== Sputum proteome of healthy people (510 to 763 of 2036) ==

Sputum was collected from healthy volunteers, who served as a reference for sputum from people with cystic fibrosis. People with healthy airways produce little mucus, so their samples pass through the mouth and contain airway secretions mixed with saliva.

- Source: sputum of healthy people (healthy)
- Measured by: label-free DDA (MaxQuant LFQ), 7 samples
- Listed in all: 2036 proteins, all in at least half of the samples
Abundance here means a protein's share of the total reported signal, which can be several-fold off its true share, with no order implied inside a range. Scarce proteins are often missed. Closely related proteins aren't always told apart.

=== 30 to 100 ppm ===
{"symbol": "ACAA1", "protein name": "3-ketoacyl-CoA thiolase, peroxisomal"}
{"symbol": "ACAT1", "protein name": "Acetyl-CoA acetyltransferase, mitochondrial"}
{"symbol": "ACSL1", "protein name": "Long-chain-fatty-acid--CoA ligase 1"}
{"symbol": "AHCY", "protein name": "Adenosylhomocysteinase"}
{"symbol": "AHNAK2", "protein name": "Protein AHNAK2"}
{"symbol": "AKR1B10", "protein name": "Aldo-keto reductase family 1 member B10"}
{"symbol": "ALDH3A2", "protein name": "Aldehyde dehydrogenase family 3 member A2"}
{"symbol": "ALDH7A1", "protein name": "Alpha-aminoadipic semialdehyde dehydrogenase"}
{"symbol": "ALOX12", "protein name": "Polyunsaturated fatty acid lipoxygenase ALOX12"}
{"symbol": "ALOX5", "protein name": "Polyunsaturated fatty acid 5-lipoxygenase"}
{"symbol": "AMBP", "protein name": "Protein AMBP"}
{"symbol": "ANXA4", "protein name": "Annexin A4"}
{"symbol": "ANXA8", "protein name": "Annexin A8"}
{"symbol": "AP1B1", "protein name": "AP-1 complex subunit beta-1"}
{"symbol": "APMAP", "protein name": "Adipocyte plasma membrane-associated protein"}
{"symbol": "APOA4", "protein name": "Apolipoprotein A-IV"}
{"symbol": "APOB", "protein name": "Apolipoprotein B-100"}
{"symbol": "APRT", "protein name": "Adenine phosphoribosyltransferase"}
{"symbol": "ARF4", "protein name": "ADP-ribosylation factor 4"}
{"symbol": "ARHGAP1", "protein name": "Rho GTPase-activating protein 1"}
{"symbol": "ARHGAP18", "protein name": "Rho GTPase-activating protein 18"}
{"symbol": "ARPC1B", "protein name": "Actin-related protein 2/3 complex subunit 1B"}
{"symbol": "ARPC5", "protein name": "Actin-related protein 2/3 complex subunit 5"}
{"symbol": "ATP2A2", "protein name": "Sarcoplasmic/endoplasmic reticulum calcium ATPase 2"}
{"symbol": "ATP5MF", "protein name": "ATP synthase F(0) complex subunit f, mitochondrial"}
{"symbol": "ATP6V1A", "protein name": "V-type proton ATPase catalytic subunit A"}
{"symbol": "BANF1", "protein name": "Barrier-to-autointegration factor"}
{"symbol": "BCAP31", "protein name": "B-cell receptor-associated protein 31"}
{"symbol": "BLMH", "protein name": "Bleomycin hydrolase"}
{"symbol": "BLVRA", "protein name": "Biliverdin reductase A"}
{"symbol": "BTD", "protein name": "Biotinidase"}
{"symbol": "C5", "protein name": "Complement C5"}
{"symbol": "C6", "protein name": "Complement component C6"}
{"symbol": "C9", "protein name": "Complement component C9"}
{"symbol": "CALR", "protein name": "Calreticulin"}
{"symbol": "CALU", "protein name": "Calumenin"}
{"symbol": "CAND1", "protein name": "Cullin-associated NEDD8-dissociated protein 1"}
{"symbol": "CAPN2", "protein name": "Calpain-2 catalytic subunit"}
{"symbol": "CAPZA2", "protein name": "F-actin-capping protein subunit alpha-2"}
{"symbol": "CCT3", "protein name": "T-complex protein 1 subunit gamma"}
{"symbol": "CCT4", "protein name": "T-complex protein 1 subunit delta"}
{"symbol": "CCT8", "protein name": "T-complex protein 1 subunit theta"}
{"symbol": "CD55", "protein name": "Complement decay-accelerating factor"}
{"symbol": "CEACAM8", "protein name": "Cell adhesion molecule CEACAM8"}
{"symbol": "CFH", "protein name": "Complement factor H"}
{"symbol": "CHAD", "protein name": "Chondroadherin"}
{"symbol": "CHI3L2", "protein name": "Chitinase-3-like protein 2"}
{"symbol": "CMPK1", "protein name": "UMP-CMP kinase"}
{"symbol": "COL14A1", "protein name": "Collagen alpha-1(XIV) chain"}
{"symbol": "COL6A2", "protein name": "Collagen alpha-2(VI) chain"}
{"symbol": "COPA", "protein name": "Coatomer subunit alpha"}
{"symbol": "COPZ1", "protein name": "Coatomer subunit zeta-1"}
{"symbol": "CORO1C", "protein name": "Coronin-1C"}
{"symbol": "COX4I1", "protein name": "Cytochrome c oxidase subunit 4 isoform 1, mitochondrial"}
{"symbol": "COX7A2", "protein name": "Cytochrome c oxidase subunit 7A2, mitochondrial"}
{"symbol": "CRIP2", "protein name": "Cysteine-rich protein 2"}
{"symbol": "CRYBG1", "protein name": "Beta/gamma crystallin domain-containing protein 1"}
{"symbol": "CS", "protein name": "Citrate synthase, mitochondrial"}
{"symbol": "CTNNA2", "protein name": "Catenin alpha-2"}
{"symbol": "CTSL", "protein name": "Procathepsin L"}
{"symbol": "CUTA", "protein name": "Protein CutA"}
{"symbol": "CXCL17", "protein name": "C-X-C motif chemokine 17"}
{"symbol": "CYB5R3", "protein name": "NADH-cytochrome b5 reductase 3"}
{"symbol": "CYBB", "protein name": "NADPH oxidase 2"}
{"symbol": "DAG1", "protein name": "Dystroglycan 1"}
{"symbol": "DBI", "protein name": "Acyl-CoA-binding protein"}
{"symbol": "DDX3X", "protein name": "ATP-dependent RNA helicase DDX3X"}
{"symbol": "DECR1", "protein name": "2,4-dienoyl-CoA reductase [(3E)-enoyl-CoA-producing], mitochondrial"}
{"symbol": "DHRS1", "protein name": "Dehydrogenase/reductase SDR family member 1"}
{"symbol": "DIAPH1", "protein name": "Protein diaphanous homolog 1"}
{"symbol": "DNAJB1", "protein name": "DnaJ homolog subfamily B member 1"}
{"symbol": "DNAJC3", "protein name": "DnaJ homolog subfamily C member 3"}
{"symbol": "DOCK8", "protein name": "Dedicator of cytokinesis protein 8"}
{"symbol": "DPP4", "protein name": "Dipeptidyl peptidase 4"}
{"symbol": "EHD1", "protein name": "EH domain-containing protein 1"}
{"symbol": "EIF5A/EIF5A2/EIF5AL1", "protein name": "Eukaryotic translation initiation factor 5A-1"}
{"symbol": "EIF6", "protein name": "Eukaryotic translation initiation factor 6"}
{"symbol": "EPHX1", "protein name": "Epoxide hydrolase 1"}
{"symbol": "EPS8L1", "protein name": "Epidermal growth factor receptor kinase substrate 8-like protein 1"}
{"symbol": "EPS8L2", "protein name": "Epidermal growth factor receptor kinase substrate 8-like protein 2"}
{"symbol": "ERLIN2", "protein name": "Erlin-2"}
{"symbol": "ESYT1", "protein name": "Extended synaptotagmin-1"}
{"symbol": "F11R", "protein name": "Junctional adhesion molecule A"}
{"symbol": "FABP4", "protein name": "Fatty acid-binding protein, adipocyte"}
{"symbol": "FAM3C", "protein name": "Protein FAM3C"}
{"symbol": "FDXR", "protein name": "NADPH:adrenodoxin oxidoreductase, mitochondrial"}
{"symbol": "FERMT3", "protein name": "Fermitin family homolog 3"}
{"symbol": "FH", "protein name": "Fumarate hydratase, mitochondrial"}
{"symbol": "FLNB", "protein name": "Filamin-B"}
{"symbol": "FMOD", "protein name": "Fibromodulin"}
{"symbol": "FUCA1", "protein name": "Tissue alpha-L-fucosidase"}
{"symbol": "GAA", "protein name": "Lysosomal alpha-glucosidase"}
{"symbol": "GALNT7", "protein name": "N-acetylgalactosaminyltransferase 7"}
{"symbol": "GANAB", "protein name": "Neutral alpha-glucosidase AB"}
{"symbol": "GLRX3", "protein name": "Glutaredoxin-3"}
{"symbol": "GLUD1/GLUD2", "protein name": "Glutamate dehydrogenase 1, mitochondrial"}
{"symbol": "GLUL", "protein name": "Glutamine synthetase"}
{"symbol": "GM2A", "protein name": "Ganglioside GM2 activator"}
{"symbol": "GNAS", "protein name": "Guanine nucleotide-binding protein G(s) subunit alpha isoforms short"}
{"symbol": "GNB2", "protein name": "Guanine nucleotide-binding protein G(I)/G(S)/G(T) subunit beta-2"}
{"symbol": "GOT1", "protein name": "Aspartate aminotransferase, cytoplasmic"}
{"symbol": "GPX3", "protein name": "Glutathione peroxidase 3"}
{"symbol": "H1-0", "protein name": "Histone H1.0"}
{"symbol": "H2AZ2/H2AZ1", "protein name": "Histone H2A.V"}
{"symbol": "H3-7", "protein name": "Histone H3-7"}
{"symbol": "HADHA", "protein name": "Trifunctional enzyme subunit alpha, mitochondrial"}
{"symbol": "HADHB", "protein name": "Trifunctional enzyme subunit beta, mitochondrial"}
{"symbol": "HDGF", "protein name": "Hepatoma-derived growth factor"}
{"symbol": "HEBP2", "protein name": "Heme-binding protein 2"}
{"symbol": "HEXA", "protein name": "Beta-hexosaminidase subunit alpha"}
{"symbol": "HEXB", "protein name": "Beta-hexosaminidase subunit beta"}
{"symbol": "HINT1", "protein name": "Adenosine 5'-monophosphoramidase HINT1"}
{"symbol": "HK3", "protein name": "Hexokinase-3"}
{"symbol": "HLA-DRA", "protein name": "HLA class II histocompatibility antigen, DR alpha chain"}
{"symbol": "HMGB2", "protein name": "High mobility group protein B2"}
{"symbol": "HNRNPA1/HNRNPA1L2/HNRNPA1L3", "protein name": "Heterogeneous nuclear ribonucleoprotein A1"}
{"symbol": "HNRNPA2B1", "protein name": "Heterogeneous nuclear ribonucleoproteins A2/B1"}
{"symbol": "HNRNPC/HNRNPCL4/HNRNPCL1/…", "protein name": "Heterogeneous nuclear ribonucleoproteins C1/C2"}
{"symbol": "HNRNPD", "protein name": "Heterogeneous nuclear ribonucleoprotein D0"}
{"symbol": "HNRNPH1", "protein name": "Heterogeneous nuclear ribonucleoprotein H"}
{"symbol": "HP1BP3", "protein name": "Heterochromatin protein 1-binding protein 3"}
{"symbol": "HTRA1", "protein name": "Serine protease HTRA1"}
{"symbol": "HYDIN", "protein name": "Hydrocephalus-inducing protein homolog"}
{"symbol": "HYOU1", "protein name": "Hypoxia up-regulated protein 1"}
{"symbol": "IDH1", "protein name": "Isocitrate dehydrogenase [NADP] cytoplasmic"}
{"symbol": "IGHV1-2", "protein name": "Immunoglobulin heavy variable 1-2"}
{"symbol": "IGHV1-69", "protein name": "Immunoglobulin heavy variable 1-69"}
{"symbol": "IGHV3-15", "protein name": "Immunoglobulin heavy variable 3-15"}
{"symbol": "IGHV5-51", "protein name": "Immunoglobulin heavy variable 5-51"}
{"symbol": "IGKV1-33/IGKV1D-33", "protein name": "Immunoglobulin kappa variable 1-33"}
{"symbol": "IGLV3-19", "protein name": "Immunoglobulin lambda variable 3-19"}
{"symbol": "IGLV3-21", "protein name": "Immunoglobulin lambda variable 3-21"}
{"symbol": "IGLV5-45/IGLV5-48/IGLV5-39", "protein name": "Immunoglobulin lambda variable 5-45"}
{"symbol": "IL36A", "protein name": "Interleukin-36 alpha"}
{"symbol": "ITIH2", "protein name": "Inter-alpha-trypsin inhibitor heavy chain H2"}
{"symbol": "ITIH4", "protein name": "Inter-alpha-trypsin inhibitor heavy chain H4"}
{"symbol": "KLK10", "protein name": "Kallikrein-10"}
{"symbol": "KNG1", "protein name": "Kininogen-1"}
{"symbol": "KPNB1", "protein name": "Importin subunit beta-1"}
{"symbol": "KRT84", "protein name": "Keratin, type II cuticular Hb4"}
{"symbol": "LAMP1", "protein name": "Lysosome-associated membrane glycoprotein 1"}
{"symbol": "LMAN2", "protein name": "Vesicular integral-membrane protein VIP36"}
{"symbol": "LSM4", "protein name": "U6 snRNA-associated Sm-like protein LSm4"}
{"symbol": "LSM5", "protein name": "U6 snRNA-associated Sm-like protein LSm5"}
{"symbol": "LSP1", "protein name": "Lymphocyte-specific protein 1"}
{"symbol": "LYPD3", "protein name": "Ly6/PLAUR domain-containing protein 3"}
{"symbol": "MAB21L4", "protein name": "Protein mab-21-like 4"}
{"symbol": "MAN2A1", "protein name": "Alpha-mannosidase 2"}
{"symbol": "MANBA", "protein name": "Beta-mannosidase"}
{"symbol": "MAP4", "protein name": "Microtubule-associated protein 4"}
{"symbol": "MUC16", "protein name": "Mucin-16"}
{"symbol": "MUC4", "protein name": "Mucin-4"}
{"symbol": "MYO1F", "protein name": "Unconventional myosin-If"}
{"symbol": "NAGLU", "protein name": "Alpha-N-acetylglucosaminidase"}
{"symbol": "NAPA", "protein name": "Alpha-soluble NSF attachment protein"}
{"symbol": "NAPSA", "protein name": "Napsin-A"}
{"symbol": "NCL", "protein name": "Nucleolin"}
{"symbol": "NPM1", "protein name": "Nucleophosmin"}
{"symbol": "OPRPN", "protein name": "Opiorphin prepropeptide"}
{"symbol": "ORM2", "protein name": "Alpha-1-acid glycoprotein 2"}
{"symbol": "OSTF1", "protein name": "Osteoclast-stimulating factor 1"}
{"symbol": "PA2G4", "protein name": "Proliferation-associated protein 2G4"}
{"symbol": "PABPC1/PABPC3", "protein name": "Polyadenylate-binding protein 1"}
{"symbol": "PDIA4", "protein name": "Protein disulfide-isomerase A4"}
{"symbol": "PDXK", "protein name": "Pyridoxal kinase"}
{"symbol": "PEPD", "protein name": "Xaa-Pro dipeptidase"}
{"symbol": "PGLS", "protein name": "6-phosphogluconolactonase"}
{"symbol": "PICALM", "protein name": "Phosphatidylinositol-binding clathrin assembly protein"}
{"symbol": "PLCG1", "protein name": "1-phosphatidylinositol 4,5-bisphosphate phosphodiesterase gamma-1"}
{"symbol": "PLIN3", "protein name": "Perilipin-3"}
{"symbol": "PNP", "protein name": "Purine nucleoside phosphorylase"}
{"symbol": "POF1B", "protein name": "Protein POF1B"}
{"symbol": "PPP2CA/PPP2CB", "protein name": "Serine/threonine-protein phosphatase 2A catalytic subunit alpha isoform"}
{"symbol": "PRDX3", "protein name": "Thioredoxin-dependent peroxide reductase, mitochondrial"}
{"symbol": "PRDX4", "protein name": "Peroxiredoxin-4"}
{"symbol": "PRKCSH", "protein name": "Glucosidase 2 subunit beta"}
{"symbol": "PRSS27", "protein name": "Serine protease 27"}
{"symbol": "PSMA3", "protein name": "Proteasome subunit alpha type-3"}
{"symbol": "PSMA7/PSMA8", "protein name": "Proteasome subunit alpha type-7"}
{"symbol": "PSMB2", "protein name": "Proteasome subunit beta type-2"}
{"symbol": "PSME2", "protein name": "Proteasome activator complex subunit 2"}
{"symbol": "PYCARD", "protein name": "Apoptosis-associated speck-like protein containing a CARD"}
{"symbol": "RAB11B/RAB11A", "protein name": "Ras-related protein Rab-11B"}
{"symbol": "RAB27A", "protein name": "Ras-related protein Rab-27A"}
{"symbol": "RAB2A", "protein name": "Ras-related protein Rab-2A"}
{"symbol": "RAB5C", "protein name": "Ras-related protein Rab-5C"}
{"symbol": "RALA", "protein name": "Ras-related protein Ral-A"}
{"symbol": "RNPEP", "protein name": "Aminopeptidase B"}
{"symbol": "RP2", "protein name": "Protein XRP2"}
{"symbol": "RPL13", "protein name": "Large ribosomal subunit protein eL13"}
{"symbol": "RPL14", "protein name": "Large ribosomal subunit protein eL14"}
{"symbol": "RPL15", "protein name": "Large ribosomal subunit protein eL15"}
{"symbol": "RPL17", "protein name": "Large ribosomal subunit protein uL22"}
{"symbol": "RPL22", "protein name": "Large ribosomal subunit protein eL22"}
{"symbol": "RPL26/RPL26L1", "protein name": "Large ribosomal subunit protein uL24"}
{"symbol": "RPL3", "protein name": "Large ribosomal subunit protein uL3"}
{"symbol": "RPL31", "protein name": "Large ribosomal subunit protein eL31"}
{"symbol": "RPL6", "protein name": "Large ribosomal subunit protein eL6"}
{"symbol": "RPN1", "protein name": "Dolichyl-diphosphooligosaccharide--protein glycosyltransferase subunit 1"}
{"symbol": "RPS10", "protein name": "Small ribosomal subunit protein eS10"}
{"symbol": "RPS11", "protein name": "Small ribosomal subunit protein uS17"}
{"symbol": "RPS13", "protein name": "Small ribosomal subunit protein uS15"}
{"symbol": "RPS14", "protein name": "Small ribosomal subunit protein uS11"}
{"symbol": "RPS15A", "protein name": "Small ribosomal subunit protein uS8"}
{"symbol": "RPS26/RPS26P11", "protein name": "Small ribosomal subunit protein eS26"}
{"symbol": "RPS27", "protein name": "Small ribosomal subunit protein eS27"}
{"symbol": "RPS4X", "protein name": "Small ribosomal subunit protein eS4, X isoform"}
{"symbol": "RPS5", "protein name": "Small ribosomal subunit protein uS7"}
{"symbol": "RPS6", "protein name": "Small ribosomal subunit protein eS6"}
{"symbol": "RPS8", "protein name": "Small ribosomal subunit protein eS8"}
{"symbol": "RTN4", "protein name": "Reticulon-4"}
{"symbol": "SCFD1", "protein name": "Sec1 family domain-containing protein 1"}
{"symbol": "SCGB3A1", "protein name": "Secretoglobin family 3A member 1"}
{"symbol": "SCGB3A2", "protein name": "Secretoglobin family 3A member 2"}
{"symbol": "SDCBP", "protein name": "Syntenin-1"}
{"symbol": "SEPTIN7", "protein name": "Septin-7"}
{"symbol": "SERPINB2", "protein name": "Plasminogen activator inhibitor 2"}
{"symbol": "SERPINF1", "protein name": "Pigment epithelium-derived factor"}
{"symbol": "SERPINI1", "protein name": "Neuroserpin"}
{"symbol": "SFPQ", "protein name": "Splicing factor, proline- and glutamine-rich"}
{"symbol": "SFRP1", "protein name": "Secreted frizzled-related protein 1"}
{"symbol": "SH3BGRL3", "protein name": "SH3 domain-binding glutamic acid-rich-like protein 3"}
{"symbol": "SMIM22", "protein name": "Small integral membrane protein 22"}
{"symbol": "SOD1", "protein name": "Superoxide dismutase [Cu-Zn]"}
{"symbol": "SOS2", "protein name": "Son of sevenless homolog 2"}
{"symbol": "SPINK5", "protein name": "Serine protease inhibitor Kazal-type 5"}
{"symbol": "SPTAN1", "protein name": "Spectrin alpha chain, non-erythrocytic 1"}
{"symbol": "ST6GALNAC1", "protein name": "Alpha-N-acetylgalactosaminide alpha-2,6-sialyltransferase 1"}
{"symbol": "STIP1", "protein name": "Stress-induced-phosphoprotein 1"}
{"symbol": "SULT2B1", "protein name": "Sulfotransferase 2B1"}
{"symbol": "SUN2", "protein name": "SUN domain-containing protein 2"}
{"symbol": "SYNCRIP", "protein name": "Heterogeneous nuclear ribonucleoprotein Q"}
{"symbol": "SYPL1", "protein name": "Synaptophysin-like protein 1"}
{"symbol": "TAOK3", "protein name": "Serine/threonine-protein kinase TAO3"}
{"symbol": "TCP1", "protein name": "T-complex protein 1 subunit alpha"}
{"symbol": "TLN1", "protein name": "Talin-1"}
{"symbol": "TMPRSS11D", "protein name": "Transmembrane protease serine 11D"}
{"symbol": "TMPRSS11E", "protein name": "Transmembrane protease serine 11E"}
{"symbol": "TPP1", "protein name": "Tripeptidyl-peptidase 1"}
{"symbol": "TPT1", "protein name": "Translationally-controlled tumor protein"}
{"symbol": "TSPAN1", "protein name": "Tetraspanin-1"}
{"symbol": "TWF1", "protein name": "Twinfilin-1"}
{"symbol": "TXNDC17", "protein name": "Thioredoxin domain-containing protein 17"}
{"symbol": "U2AF1/U2AF1L4", "protein name": "Splicing factor U2AF 35 kDa subunit"}
{"symbol": "UBE2D3/UBE2D2", "protein name": "Ubiquitin-conjugating enzyme E2 D3"}
{"symbol": "UGP2", "protein name": "UTP--glucose-1-phosphate uridylyltransferase"}
{"symbol": "USP5", "protein name": "Ubiquitin carboxyl-terminal hydrolase 5"}
{"symbol": "UTRN", "protein name": "Utrophin"}
{"symbol": "VDAC1", "protein name": "Non-selective voltage-gated ion channel VDAC1"}
{"symbol": "VPS35", "protein name": "Vacuolar protein sorting-associated protein 35"}
{"symbol": "VSIG10L", "protein name": "V-set and immunoglobulin domain-containing protein 10-like"}
{"symbol": "XRCC5", "protein name": "X-ray repair cross-complementing protein 5"}
{"symbol": "XRCC6", "protein name": "X-ray repair cross-complementing protein 6"}
{"symbol": "YWHAG", "protein name": "14-3-3 protein gamma"}